== TPP1 (Tripeptidyl-peptidase 1), Sus scrofa ==

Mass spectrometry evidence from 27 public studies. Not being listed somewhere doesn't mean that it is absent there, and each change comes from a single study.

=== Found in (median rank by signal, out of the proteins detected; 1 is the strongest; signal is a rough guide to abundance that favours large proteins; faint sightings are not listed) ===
• glomerulus: rank 240 of 1400 (1 study)
• kidney: rank 570 of 3300 (1 study)
• lung: rank 920 of 4600 (1 study)
• lung: rank 950 of 4200 (2 studies, 950 to 960)
• heart: rank 810 of 2400 (1 study)
• liver: rank 1000 of 3700 (2 studies)
• airway leukocytes: rank 860 of 2400 (1 study)
• blood plasma: rank 570 of 1000 (1 study)
• artery: rank 830 of 2100 (1 study)
• left ventricle: rank 1400 of 5000 (1 study)
• cerebral cortex: rank 1400 of 4600 (1 study)
• lung lower lobe: rank 1200 of 3200 (1 study)
• peripheral blood mononuclear cells: rank 1100 of 2800 (1 study)
• right ventricle: rank 1600 of 5000 (1 study)
• left atrium: rank 1700 of 5200 (1 study)
• endometrium: rank 1700 of 5100 (1 study)
• longissimus dorsi muscle: rank 1700 of 5100 (1 study)
• heart left ventricle: rank 1400 of 3500 (1 study)
• right atrium: rank 1700 of 5200 (1 study)
• lung upper lobe: rank 1300 of 2900 (1 study)
• pancreas: rank 2100 of 6500 (2 studies, 1700 to 2500)
• breast: rank 1200 of 2200 (1 study)
• caudate nucleus: rank 2000 of 5100 (1 study)
• vocal fold: rank 1100 of 1600 (1 study)
• anterior pituitary cells: rank 2200 of 6400 (1 study)
• granulosa cells: rank 1600 of 3100 (1 study)
• pancreatic ductal organoids: rank 2800 of 8300 (1 study)
• cecum: rank 1800 of 3500 (1 study)
• proximal colon: rank 1900 of 3500 (1 study)
• skeletal muscle: rank 2100 of 3000 (1 study)

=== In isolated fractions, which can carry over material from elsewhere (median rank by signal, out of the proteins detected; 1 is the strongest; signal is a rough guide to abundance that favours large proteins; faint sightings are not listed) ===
• seminal plasma, extracellular vesicles: rank 400 of 1500 (2 studies, 350 to 460)

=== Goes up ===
• skeletal muscle (tibialis cranialis) of 3.5-month-old pigs; Duchenne muscular dystrophy model (DMD exon 52 deletion) vs wild type: 1.6-fold (n=3)

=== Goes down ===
• longissimus dorsi muscle of large-body Lijiang pigs; 6 months vs 0 months old, large-body Lijiang pigs: 2.4-fold (n=3)